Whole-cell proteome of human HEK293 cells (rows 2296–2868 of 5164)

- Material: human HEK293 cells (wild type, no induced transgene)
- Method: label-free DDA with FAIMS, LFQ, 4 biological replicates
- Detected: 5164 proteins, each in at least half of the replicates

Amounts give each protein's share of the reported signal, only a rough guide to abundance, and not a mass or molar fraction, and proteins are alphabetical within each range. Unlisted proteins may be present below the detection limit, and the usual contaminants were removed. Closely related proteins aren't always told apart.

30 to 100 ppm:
Gene	Description
AAGAB	Alpha- and gamma-adaptin-binding protein p34
AAMP	Angio-associated migratory cell protein
AARS2	Alanine--tRNA ligase, mitochondrial
AATF	Protein AATF
ABCB10	ATP-binding cassette sub-family B member 10, mitochondrial
ABHD10	Palmitoyl-protein thioesterase ABHD10, mitochondrial
ABI1	Abl interactor 1
ACO1	Cytoplasmic aconitate hydratase
ACOT9	Acyl-coenzyme A thioesterase 9, mitochondrial
ACOX1	Peroxisomal acyl-coenzyme A oxidase 1
ACSL4	Long-chain-fatty-acid--CoA ligase 4
ACTR10	Actin-related protein 10
ACTR1B	Beta-centractin
ADNP	Activity-dependent neuroprotector homeobox protein
ADPRS	ADP-ribosylhydrolase ARH3
AHCYL1	S-adenosylhomocysteine hydrolase-like protein 1
AK3	GTP:AMP phosphotransferase AK3, mitochondrial
AK4	Adenylate kinase 4, mitochondrial
AKAP17A	A-kinase anchor protein 17A
AKT2	RAC-beta serine/threonine-protein kinase
ALCAM	CD166 antigen
ALG8	Dolichyl pyrophosphate Glc1Man9GlcNAc2 alpha-1,3-glucosyltransferase
ALMS1	Centrosome-associated protein ALMS1
ANAPC7	Anaphase-promoting complex subunit 7
ANK2	Ankyrin-2
ANKFY1	Rabankyrin-5
ANKLE2	Ankyrin repeat and LEM domain-containing protein 2
ANO10	Anoctamin-10
ANXA1	Annexin A1
ANXA4	Annexin A4
APIP	Methylthioribulose-1-phosphate dehydratase
APOL2	Apolipoprotein L2
APPL1	DCC-interacting protein 13-alpha
ARAF	Serine/threonine-protein kinase A-Raf
ARHGAP17	Rho GTPase-activating protein 17
ARHGEF18	Rho guanine nucleotide exchange factor 18
ARHGEF7	Rho guanine nucleotide exchange factor 7
ARID2	AT-rich interactive domain-containing protein 2
ARIH1	E3 ubiquitin-protein ligase ARIH1
ARL2	ADP-ribosylation factor-like protein 2
ARMC6	Armadillo repeat-containing protein 6
ARMH3	Armadillo-like helical domain-containing protein 3
ASCC2	Activating signal cointegrator 1 complex subunit 2
ASCC3	Activating signal cointegrator 1 complex subunit 3
ASH2L	Set1/Ash2 histone methyltransferase complex subunit ASH2
ASPSCR1	Tether containing UBX domain for GLUT4
ATF7IP	Activating transcription factor 7-interacting protein 1
ATG5	Autophagy protein 5
ATP6V0A1	V-type proton ATPase 116 kDa subunit a 1
ATP6V1C1	V-type proton ATPase subunit C 1
ATP6V1H	V-type proton ATPase subunit H
ATPAF1	ATP synthase mitochondrial F1 complex assembly factor 1
AUP1	Lipid droplet-regulating VLDL assembly factor AUP1
B2M	Beta-2-microglobulin
B3GAT3	Galactosylgalactosylxylosylprotein 3-beta-glucuronosyltransferase 3
B4GAT1	Beta-1,4-glucuronyltransferase 1
BAG5	BAG family molecular chaperone regulator 5
BAIAP2L1	BAR/IMD domain-containing adapter protein 2-like 1
BAX	Apoptosis regulator BAX
BCKDHB	2-oxoisovalerate dehydrogenase subunit beta, mitochondrial
BICD2	Protein bicaudal D homolog 2
BIRC6	Dual E2 ubiquitin-conjugating enzyme/E3 ubiquitin-protein ligase BIRC6
BMS1	Ribosome biogenesis protein BMS1 homolog
BRCC3	Lys-63-specific deubiquitinase BRCC36
BTAF1	TATA-binding protein-associated factor 172
BUB1B	Mitotic checkpoint serine/threonine-protein kinase BUB1 beta
C5orf22	UPF0489 protein C5orf22
CA8	Carbonic anhydrase-related protein
CAND2	Cullin-associated NEDD8-dissociated protein 2
CARS1	Cysteine--tRNA ligase, cytoplasmic
CASP3	Caspase-3
CASP7	Caspase-7
CAV1	Caveolin-1
CCDC12	Coiled-coil domain-containing protein 12
CCDC137	Coiled-coil domain-containing protein 137
CCDC6	Coiled-coil domain-containing protein 6
CCNA2	Cyclin-A2
CCNB2	G2/mitotic-specific cyclin-B2
CD47	Leukocyte surface antigen CD47
CD99	CD99 antigen
CDC123	Translation initiation factor eIF2 assembly protein
CDC16	Cell division cycle protein 16 homolog
CDC23	Cell division cycle protein 23 homolog
CDC42BPB	Serine/threonine-protein kinase MRCK beta
CDC45	Cell division control protein 45 homolog
CDK12	Cyclin-dependent kinase 12
CDK9	Cyclin-dependent kinase 9
CDKN2A/CDKN2B	Cyclin-dependent kinase inhibitor 2A
CELF2	CUGBP Elav-like family member 2
CENPE	Centromere-associated protein E
CEP41	Centrosomal protein of 41 kDa
CEP43	Centrosomal protein 43
CFDP1	Craniofacial development protein 1
CHMP1A	Charged multivesicular body protein 1a
CHMP2B	Charged multivesicular body protein 2b
CHMP5	Charged multivesicular body protein 5
CISD1	CDGSH iron-sulfur domain-containing protein 1
CLIP1	CAP-Gly domain-containing linker protein 1
CLPP	ATP-dependent Clp protease proteolytic subunit, mitochondrial
CLPTM1L	Lipid scramblase CLPTM1L
CLPX	ATP-dependent clpX-like chaperone, mitochondrial
CMAS	N-acylneuraminate cytidylyltransferase
CMTR1	Cap-specific mRNA (nucleoside-2'-O-)-methyltransferase 1
CNBP	CCHC-type zinc finger nucleic acid binding protein
CNNM3	Metal transporter CNNM3
CNPY3	Protein canopy homolog 3
COG5	Conserved oligomeric Golgi complex subunit 5
COG8	Conserved oligomeric Golgi complex subunit 8
COIL	Coilin
COX5A	Cytochrome c oxidase subunit 5A, mitochondrial
COX5B	Cytochrome c oxidase subunit 5B, mitochondrial
CPNE8	Copine-8
CPPED1	Serine/threonine-protein phosphatase CPPED1
CPSF1	Cleavage and polyadenylation specificity factor subunit 1
CRADD	Death domain-containing protein CRADD
CREB1	Cyclic AMP-responsive element-binding protein 1
CRMP1	Dihydropyrimidinase-related protein 1
CRNKL1	Crooked neck-like protein 1
CRTAP	Cartilage-associated protein
CSNK1A1	Casein kinase I isoform alpha
CUEDC2	CUE domain-containing protein 2
CUL5	Cullin-5
CUSTOS	Protein CUSTOS
CUTC	Copper homeostasis protein cutC homolog
CUX1	Homeobox protein cut-like 1
CWC15	Spliceosome-associated protein CWC15 homolog
CWC27	Spliceosome-associated protein CWC27 homolog
CYB5A	Cytochrome b5
DAG1	Dystroglycan 1
DCK	Deoxycytidine kinase
DCP1A	mRNA-decapping enzyme 1A
DCTN5	Dynactin subunit 5
DCTPP1	dCTP pyrophosphatase 1
DDI2	Protein DDI1 homolog 2
DDT/DDTL	D-dopachrome decarboxylase
DDX31	ATP-dependent DNA helicase DDX31
DDX41	Probable ATP-dependent RNA helicase DDX41
DERA	Deoxyribose-phosphate aldolase
DHPS	Deoxyhypusine synthase
DHRS4	Dehydrogenase/reductase SDR family member 4
DHRS7	Dehydrogenase/reductase SDR family member 7
DHTKD1	2-oxoadipate dehydrogenase complex component E1
DHX16	Pre-mRNA-splicing factor ATP-dependent RNA helicase DHX16
DIDO1	Death-inducer obliterator 1
DNAJA3	DnaJ homolog subfamily A member 3, mitochondrial
DNAJC11	DnaJ homolog subfamily C member 11
DNAJC2	DnaJ homolog subfamily C member 2
DNAJC3	DnaJ homolog subfamily C member 3
DOHH	Deoxyhypusine hydroxylase
DPAGT1	UDP-N-acetylglucosamine--dolichyl-phosphate N-acetylglucosaminephosphotransferase
DPH1	2-(3-amino-3-carboxypropyl)histidine synthase subunit 1
DSG2	Desmoglein-2
DST	Dystonin
ECE1	Endothelin-converting enzyme 1
ECHDC1	Ethylmalonyl-CoA decarboxylase
ECI1	Enoyl-CoA delta isomerase 1, mitochondrial
EGLN1	Egl nine homolog 1
EIF2B4	Translation initiation factor eIF2B subunit delta
ELAVL2/ELAVL4	ELAV-like protein 2
ELOVL5	Very long chain fatty acid elongase 5
ELP2	Elongator complex protein 2
EMC2	ER membrane protein complex subunit 2
EMC3	ER membrane protein complex subunit 3
EMC7	Endoplasmic reticulum membrane protein complex subunit 7
EMC8	ER membrane protein complex subunit 8
ENSA	Alpha-endosulfine
EPB41	Protein 4.1
EPCAM	Epithelial cell adhesion molecule
ERCC6L	DNA excision repair protein ERCC-6-like
ERGIC1	Endoplasmic reticulum-Golgi intermediate compartment protein 1
ERGIC2	Endoplasmic reticulum-Golgi intermediate compartment protein 2
ERGIC3	Endoplasmic reticulum-Golgi intermediate compartment protein 3
ERMP1	Endoplasmic reticulum metallopeptidase 1
ESPL1	Separin
ESYT2	Extended synaptotagmin-2
ETFDH	Electron transfer flavoprotein-ubiquinone oxidoreductase, mitochondrial
ETHE1	Persulfide dioxygenase ETHE1, mitochondrial
EXOSC2	Exosome complex component RRP4
EXOSC6	Exosome complex component MTR3
FADD	FAS-associated death domain protein
FAHD1	Oxaloacetate tautomerase FAHD1, mitochondrial
FAR1	Fatty acyl-CoA reductase 1
FARP1	FERM, ARHGEF and pleckstrin domain-containing protein 1
FBXO22	F-box only protein 22
FIP1L1	Pre-mRNA 3'-end-processing factor FIP1
FKBP11	Peptidyl-prolyl cis-trans isomerase FKBP11
FNDC3A	Fibronectin type-III domain-containing protein 3A
FNTA	Protein farnesyltransferase/geranylgeranyltransferase type-1 subunit alpha
FRG1	Protein FRG1
FTL	Ferritin light chain
GABARAPL2	Gamma-aminobutyric acid receptor-associated protein-like 2
GALNT2	Polypeptide N-acetylgalactosaminyltransferase 2
GALNT7	N-acetylgalactosaminyltransferase 7
GCHFR	GTP cyclohydrolase 1 feedback regulatory protein
GET4	Golgi to ER traffic protein 4 homolog
GGA2	ADP-ribosylation factor-binding protein GGA2
GIGYF2	GRB10-interacting GYF protein 2
GLYR1	Cytokine-like nuclear factor N-PAC
GMDS	GDP-mannose 4,6 dehydratase
GNPAT	Dihydroxyacetone phosphate acyltransferase
GNPNAT1	Glucosamine 6-phosphate N-acetyltransferase
GNS	N-acetylglucosamine-6-sulfatase
GPAA1	GPI-anchor transamidase component GPAA1
GPATCH8	G patch domain-containing protein 8
GPC4	Glypican-4
GPD1L	Glycerol-3-phosphate dehydrogenase 1-like protein
GPHN	Gephyrin
GPSM1	G-protein-signaling modulator 1
GSK3B	Glycogen synthase kinase-3 beta
GSTP1	Glutathione S-transferase P
GTF2F1	General transcription factor IIF subunit 1
GTF3C4	General transcription factor 3C polypeptide 4
GTF3C5	General transcription factor 3C polypeptide 5
HAUS5	HAUS augmin-like complex subunit 5
HAUS8	HAUS augmin-like complex subunit 8
HDDC2	5'-deoxynucleotidase HDDC2
HEXA	Beta-hexosaminidase subunit alpha
HIRIP3	HIRA-interacting protein 3
HLA-C	HLA class I histocompatibility antigen, C alpha chain
HMGA2	High mobility group protein HMGI-C
HNRNPLL	Heterogeneous nuclear ribonucleoprotein L-like
HTATIP2	Protein HTATIP2
IBTK	Inhibitor of Bruton tyrosine kinase
IFT172	Intraflagellar transport protein 172 homolog
IFT81	Intraflagellar transport protein 81 homolog
IKBKG	NF-kappa-B essential modulator
ILK	Scaffold protein ILK
IMP4	U3 small nucleolar ribonucleoprotein protein IMP4
INA	Alpha-internexin
INF2	Inverted formin-2
IRF3	Interferon regulatory factor 3
IWS1	Protein IWS1 homolog
JAM3	Junctional adhesion molecule C
KIF21A	Kinesin-like protein KIF21A
KIF2C	Kinesin-like protein KIF2C
KLC4	Kinesin light chain 4
KMT2D	Histone-lysine N-methyltransferase 2D
KNTC1	Kinetochore-associated protein 1
KYAT3	Kynurenine--oxoglutarate transaminase 3
LACTB2	Endoribonuclease LACTB2
LAMB1	Laminin subunit beta-1
LAMC1	Laminin subunit gamma-1
LAMTOR3	Ragulator complex protein LAMTOR3
LARP4	La-related protein 4
LARP7	La-related protein 7
LCMT1	Leucine carboxyl methyltransferase 1
LEMD3	Inner nuclear membrane protein Man1
LEO1	RNA polymerase-associated protein LEO1
LIMS1/LIMS2	LIM and senescent cell antigen-like-containing domain protein 1
LPCAT3	Lysophospholipid acyltransferase 5
LPP	Lipoma-preferred partner
LRRC1	Leucine-rich repeat-containing protein 1
LRRC41	Leucine-rich repeat-containing protein 41
LSM7	U6 snRNA-associated Sm-like protein LSm7
LXN	Latexin
MAD1L1	Mitotic spindle assembly checkpoint protein MAD1
MAGED2	Melanoma-associated antigen D2
MAGT1	Dolichyl-diphosphooligosaccharide--protein glycosyltransferase subunit MAGT1
MAP2K4	Dual specificity mitogen-activated protein kinase kinase 4
MAP2K5	Dual specificity mitogen-activated protein kinase kinase 5
MAP4K4	Mitogen-activated protein kinase kinase kinase kinase 4
MAP7D1	MAP7 domain-containing protein 1
MCAT	Malonyl-CoA-acyl carrier protein transacylase, mitochondrial
MED4	Mediator of RNA polymerase II transcription subunit 4
MIA3	Transport and Golgi organization protein 1 homolog
MINPP1	Multiple inositol polyphosphate phosphatase 1
MLF2	Myeloid leukemia factor 2
MMGT1	ER membrane protein complex subunit 5
MMTAG2	Multiple myeloma tumor-associated protein 2
MMUT	Methylmalonyl-CoA mutase, mitochondrial
MOB4	MOB-like protein phocein
MORC2	ATPase MORC2
MORF4L1	Mortality factor 4-like protein 1
MOSPD2	Motile sperm domain-containing protein 2
MPG	DNA-3-methyladenine glycosylase
MPRIP	Myosin phosphatase Rho-interacting protein
MPZL1	Myelin protein zero-like protein 1
MRM3	rRNA methyltransferase 3, mitochondrial
MRPL1	Large ribosomal subunit protein uL1m
MRPL12	Large ribosomal subunit protein bL12m
MRPL16	Large ribosomal subunit protein uL16m
MRPL21	Large ribosomal subunit protein bL21m
MRPL22	Large ribosomal subunit protein uL22m
MRPL27	Large ribosomal subunit protein bL27m
MRPL38	Large ribosomal subunit protein mL38
MRPL44	Large ribosomal subunit protein mL44
MRPL45	Large ribosomal subunit protein mL45
MRPL46	Large ribosomal subunit protein mL46
MRPL47	Large ribosomal subunit protein uL29m
MRPS10	Small ribosomal subunit protein uS10m
MRPS14	Small ribosomal subunit protein uS14m
MRPS15	Small ribosomal subunit protein uS15m
MRPS16	Small ribosomal subunit protein bS16m
MRPS17	Small ribosomal subunit protein uS17m
MRPS18B	Small ribosomal subunit protein mS40
MRPS25	Small ribosomal subunit protein mS25
MRPS5	Small ribosomal subunit protein uS5m
MRPS9	Small ribosomal subunit protein uS9m
MSH3	DNA mismatch repair protein Msh3
MTIF2	Translation initiation factor IF-2, mitochondrial
MTPAP	Poly(A) RNA polymerase, mitochondrial
MYH6	Myosin-6
MYL6B	Myosin light chain 6B
NAPG	Gamma-soluble NSF attachment protein
NBN	Nibrin
NCSTN	Nicastrin
NDC1	Nucleoporin NDC1
NDUFA12	NADH dehydrogenase [ubiquinone] 1 alpha subcomplex subunit 12
NDUFA13	NADH dehydrogenase [ubiquinone] 1 alpha subcomplex subunit 13
NDUFAB1	Acyl carrier protein, mitochondrial
NDUFAF1	Complex I intermediate-associated protein 30, mitochondrial
NDUFAF2	NADH dehydrogenase [ubiquinone] 1 alpha subcomplex assembly factor 2
NECAP2	Adaptin ear-binding coat-associated protein 2
NELFB	Negative elongation factor B
NELFE	Negative elongation factor E
NFS1	Cysteine desulfurase
NHLRC2	NHL repeat-containing protein 2
NIBAN2	Protein Niban 2
NIF3L1	NIF3-like protein 1
NKAP	NF-kappa-B-activating protein
NOL10	Nucleolar protein 10
NOL6	Nucleolar protein 6
NOL7	U3 small nucleolar RNA-associated protein NOL7
NRM	Nurim
NSD2	Histone-lysine N-methyltransferase NSD2
NSRP1	Nuclear speckle splicing regulatory protein 1
NT5C3B	7-methylguanosine phosphate-specific 5'-nucleotidase
NT5DC2	5'-nucleotidase domain-containing protein 2
NTMT1	N-terminal Xaa-Pro-Lys N-methyltransferase 1
NUB1	NEDD8 ultimate buster 1
NUBP1	Cytosolic Fe-S cluster assembly factor NUBP1
NUDCD1	NudC domain-containing protein 1
NUDCD2	NudC domain-containing protein 2
NUDCD3	NudC domain-containing protein 3
NUDT1	Oxidized purine nucleoside triphosphate hydrolase
NUDT12	NAD-capped RNA hydrolase NUDT12
NUDT16L1	Tudor-interacting repair regulator protein
NUDT2	Bis(5'-nucleosyl)-tetraphosphatase [asymmetrical]
NUP62	Nuclear pore glycoprotein p62
NXF1	Nuclear RNA export factor 1
OGA	Protein O-GlcNAcase
OGFR	Opioid growth factor receptor
OPA1	Dynamin-like GTPase OPA1, mitochondrial
ORC4	Origin recognition complex subunit 4
ORC5	Origin recognition complex subunit 5
OTUD6B	Deubiquitinase OTUD6B
OTULIN	Ubiquitin thioesterase otulin
P4HA2	Prolyl 4-hydroxylase subunit alpha-2
PAF1	RNA polymerase II-associated factor 1 homolog
PAK1	Serine/threonine-protein kinase PAK 1
PAPSS2	Bifunctional 3'-phosphoadenosine 5'-phosphosulfate synthase 2
PAXBP1	PAX3- and PAX7-binding protein 1
PBDC1	Protein PBDC1
PBRM1	Protein polybromo-1
PCMT1	Protein-L-isoaspartate(D-aspartate) O-methyltransferase
PCYOX1	Prenylcysteine oxidase 1
PDCL3	Phosducin-like protein 3
PDHX	Pyruvate dehydrogenase protein X component, mitochondrial
PDXP	Chronophin
PEX14	Peroxisomal membrane protein PEX14
PEX5	Peroxisomal targeting signal 1 receptor
PGP	Glycerol-3-phosphate phosphatase
PHF10	PHD finger protein 10
PHKB	Phosphorylase b kinase regulatory subunit beta
PHKG2	Phosphorylase b kinase gamma catalytic chain, liver/testis isoform
PHPT1	14 kDa phosphohistidine phosphatase
PLBD2	Putative phospholipase B-like 2
PLOD2	Procollagen-lysine,2-oxoglutarate 5-dioxygenase 2
PMVK	Phosphomevalonate kinase
PNMA2	Paraneoplastic antigen Ma2
POLD2	DNA polymerase delta subunit 2
POLD3	DNA polymerase delta subunit 3
POLR1A	DNA-directed RNA polymerase I subunit RPA1
POLR1D	DNA-directed RNA polymerases I and III subunit RPAC2
POLR2C	DNA-directed RNA polymerase II subunit RPB3
POLR2G	DNA-directed RNA polymerase II subunit RPB7
POLR3A	DNA-directed RNA polymerase III subunit RPC1
POLR3B	DNA-directed RNA polymerase III subunit RPC2
POLR3C	DNA-directed RNA polymerase III subunit RPC3
POLR3D	DNA-directed RNA polymerase III subunit RPC4
POMK	Protein O-mannose kinase
PPHLN1	Periphilin-1
PPIC	Peptidyl-prolyl cis-trans isomerase C
PPIL4	Peptidyl-prolyl cis-trans isomerase-like 4
PPP1R10	Serine/threonine-protein phosphatase 1 regulatory subunit 10
PPP1R12A	Protein phosphatase 1 regulatory subunit 12A
PPP1R14B	Protein phosphatase 1 regulatory subunit 14B
PPP1R2/PPP1R2B	Protein phosphatase inhibitor 2
PPP1R7	Protein phosphatase 1 regulatory subunit 7
PPP1R9B	Neurabin-2
PPP2R1B	Serine/threonine-protein phosphatase 2A 65 kDa regulatory subunit A beta isoform
PPP4R3A	Serine/threonine-protein phosphatase 4 regulatory subunit 3A
PPP6R1	Serine/threonine-protein phosphatase 6 regulatory subunit 1
PPWD1	Peptidylprolyl isomerase domain and WD repeat-containing protein 1
PRCC	Proline-rich protein PRCC
PRIM2	DNA primase large subunit
PRKAR2B	cAMP-dependent protein kinase type II-beta regulatory subunit
PRKRA	Interferon-inducible double-stranded RNA-dependent protein kinase activator A
PRMT3	Protein arginine N-methyltransferase 3
PROCR	Endothelial protein C receptor
PRPF3	U4/U6 small nuclear ribonucleoprotein Prp3
PRPF38A	Pre-mRNA-splicing factor 38A
PRPF38B	Pre-mRNA-splicing factor 38B
PRPSAP1	Phosphoribosyl pyrophosphate synthase-associated protein 1
PRXL2A	Peroxiredoxin-like 2A
PSME3IP1	PSME3-interacting protein
PTGES2	Prostaglandin E synthase 2
PTK7	Inactive tyrosine-protein kinase 7
PTPRF	Receptor-type tyrosine-protein phosphatase F
PVR	Poliovirus receptor
PYCR3	Pyrroline-5-carboxylate reductase 3
QKI	KH domain-containing RNA-binding protein QKI
QSOX2	Sulfhydryl oxidase 2
R3HDM1	R3H domain-containing protein 1
RAB2B	Ras-related protein Rab-2B
RAP1GDS1	Rap1 GTPase-GDP dissociation stimulator 1
RBM15	RNA-binding protein 15
RBM26	RNA-binding protein 26
RBM27	RNA-binding protein 27
RBMXL1	RNA binding motif protein, X-linked-like-1
RCL1	RNA 3'-terminal phosphate cyclase-like protein
RCOR1	REST corepressor 1
REPS1	RalBP1-associated Eps domain-containing protein 1
REXO4	RNA exonuclease 4
RHOG	Rho-related GTP-binding protein RhoG
RIC8A	Chaperone Ric-8A
RINT1	RAD50-interacting protein 1
RIOK1	Serine/threonine-protein kinase RIO1
RIOX1	Ribosomal oxygenase 1
RIPOR1	Rho family-interacting cell polarization regulator 1
RNF114	E3 ubiquitin-protein ligase RNF114
RNF20	E3 ubiquitin-protein ligase BRE1A
RNF40	E3 ubiquitin-protein ligase BRE1B
RPAP3	RNA polymerase II-associated protein 3
RPF1	Ribosome production factor 1
RPRD2	Regulation of nuclear pre-mRNA domain-containing protein 2
RPS26/RPS26P11	Small ribosomal subunit protein eS26
RPTOR	Regulatory-associated protein of mTOR
RRAS2	Ras-related protein R-Ras2
RRP9	U3 small nucleolar RNA-interacting protein 2
RSU1	Ras suppressor protein 1
RTCA	RNA 3'-terminal phosphate cyclase
RTF2	Replication termination factor 2
RWDD1	RWD domain-containing protein 1
RXRA	Retinoic acid receptor RXR-alpha
SALL2	Sal-like protein 2
SCARB1	Scavenger receptor class B member 1
SCD	Stearoyl-CoA desaturase
SCD5	Stearoyl-CoA desaturase 5
SCLY	Selenocysteine lyase
SCML1	Sex comb on midleg-like protein 1
SDAD1	Protein SDA1 homolog
SDC2	Syndecan-2
SEC24A	Protein transport protein Sec24A
SELENBP1	Methanethiol oxidase
SEPTIN3	Neuronal-specific septin-3
SERF2	Small EDRK-rich factor 2
SH3GLB2	Endophilin-B2
SHMT1	Serine hydroxymethyltransferase, cytosolic
SHPRH	E3 ubiquitin-protein ligase SHPRH
SKP2	S-phase kinase-associated protein 2
SLAIN2	SLAIN motif-containing protein 2
SLC1A3	Excitatory amino acid transporter 1
SLC25A24	Mitochondrial adenyl nucleotide antiporter SLC25A24
SLC39A14	Metal cation symporter ZIP14
SLTM	SAFB-like transcription modulator
SLX9	Ribosome biogenesis protein SLX9 homolog
SMAD2	Mothers against decapentaplegic homolog 2
SMAD4	Mothers against decapentaplegic homolog 4
SMAP2	Stromal membrane-associated protein 2
SMARCC1	SWI/SNF complex subunit SMARCC1
SMARCD2	SWI/SNF-related matrix-associated actin-dependent regulator of chromatin subfamily D member 2
SNAP23	Synaptosomal-associated protein 23
SNU13	NHP2-like protein 1
SNX1	Sorting nexin-1
SORBS3	Vinexin
SORT1	Sortilin
SPEN	Msx2-interacting protein
SREK1	Splicing regulatory glutamine/lysine-rich protein 1
SRP19	Signal recognition particle 19 kDa protein
SRPK2	SRSF protein kinase 2
SSR3	Translocon-associated protein subunit gamma
SSU72	RNA polymerase II subunit A C-terminal domain phosphatase SSU72
STAMBP	STAM-binding protein
STK39	STE20/SPS1-related proline-alanine-rich protein kinase
STK4	Serine/threonine-protein kinase 4
STRBP	Spermatid perinuclear RNA-binding protein
STRN3	Striatin-3
STX16	Syntaxin-16
STXBP2	Syntaxin-binding protein 2
SUGP1	SURP and G-patch domain-containing protein 1
SUN2	SUN domain-containing protein 2
SURF6	Surfeit locus protein 6
SYNGR2	Synaptogyrin-2
TACC3	Transforming acidic coiled-coil-containing protein 3
TBC1D5	TBC1 domain family member 5
TCF3	Transcription factor E2-alpha
TDP1	Tyrosyl-DNA phosphodiesterase 1
TFIP11	Tuftelin-interacting protein 11
THEM6	Protein THEM6
THUMPD1	THUMP domain-containing protein 1
THUMPD3	tRNA (guanine(6)-N(2))-methyltransferase THUMP3
TIMM17B	Mitochondrial import inner membrane translocase subunit Tim17-B
TIPIN	TIMELESS-interacting protein
TKFC	Triokinase/FMN cyclase
TMBIM6	Bax inhibitor 1
TMED5	Transmembrane emp24 domain-containing protein 5
TMEM165	Putative divalent cation/proton antiporter TMEM165
TMEM167A	Protein kish-A
TMEM30A	Cell cycle control protein 50A
TMEM33	Transmembrane protein 33
TMEM38B	Trimeric intracellular cation channel type B
TMEM9	Proton-transporting V-type ATPase complex assembly regulator TMEM9
TMX3	Protein disulfide-isomerase TMX3
TOPBP1	DNA topoisomerase 2-binding protein 1
TOR1AIP1	Torsin-1A-interacting protein 1
TP53BP1	TP53-binding protein 1
TPMT	Thiopurine S-methyltransferase
TPRKB	EKC/KEOPS complex subunit TPRKB
TRAFD1	TRAF-type zinc finger domain-containing protein 1
TRMT1	tRNA (guanine(26)-N(2))-dimethyltransferase
TTI1	TELO2-interacting protein 1 homolog
TTN	Titin
TUBGCP4	Gamma-tubulin complex component 4
TXLNG	Gamma-taxilin
TXNL4A	Thioredoxin-like protein 4A
UBA5	Ubiquitin-like modifier-activating enzyme 5
UBA6	Ubiquitin-like modifier-activating enzyme 6
UBE2T	Ubiquitin-conjugating enzyme E2 T
UBE3A	Ubiquitin-protein ligase E3A
UBE4A	Ubiquitin conjugation factor E4 A
UBXN4	UBX domain-containing protein 4
UFD1	Ubiquitin recognition factor in ER-associated degradation protein 1
UNG	Uracil-DNA glycosylase
UPF2	Regulator of nonsense transcripts 2
UQCC1	Ubiquinol-cytochrome c reductase complex assembly factor 1
URI1	Unconventional prefoldin RPB5 interactor 1
USP15	Ubiquitin carboxyl-terminal hydrolase 15
USP48	Ubiquitin carboxyl-terminal hydrolase 48
UTP11	Probable U3 small nucleolar RNA-associated protein 11
UTP6	U3 small nucleolar RNA-associated protein 6 homolog
VAC14	Protein VAC14 homolog
VAMP3/VAMP2	Vesicle-associated membrane protein 3
VAMP7	Vesicle-associated membrane protein 7
VAMP8	Vesicle-associated membrane protein 8
VMP1	Vacuole membrane protein 1
VPS13D	Intermembrane lipid transfer protein VPS13D
VPS28	Vacuolar protein sorting-associated protein 28 homolog
VPS36	Vacuolar protein-sorting-associated protein 36
VPS45	Vacuolar protein sorting-associated protein 45
VPS50	Syndetin
VTA1	Vacuolar protein sorting-associated protein VTA1 homolog
WAPL	Wings apart-like protein homolog
WASHC2A/WASHC2C	WASH complex subunit 2A
WDR33	pre-mRNA 3' end processing protein WDR33
WDR44	WD repeat-containing protein 44
WDR46	WD repeat-containing protein 46
WDR55	WD repeat-containing protein 55
WDR6	tRNA (34-2'-O)-methyltransferase regulator WDR6
WIZ	Protein Wiz
XPO6	Exportin-6
XRCC4	DNA repair protein XRCC4
YEATS4	YEATS domain-containing protein 4
YES1	Tyrosine-protein kinase Yes
YIF1A	Protein YIF1A
YJU2	Splicing factor YJU2
YLPM1	YLP motif-containing protein 1
YME1L1	ATP-dependent zinc metalloprotease YME1L1
ZC3H11A	Zinc finger CCCH domain-containing protein 11A
ZC3HC1	Zinc finger C3HC-type protein 1
ZMYM4	Zinc finger MYM-type protein 4
ZNF428	Zinc finger protein 428
ZW10	Centromere/kinetochore protein zw10 homolog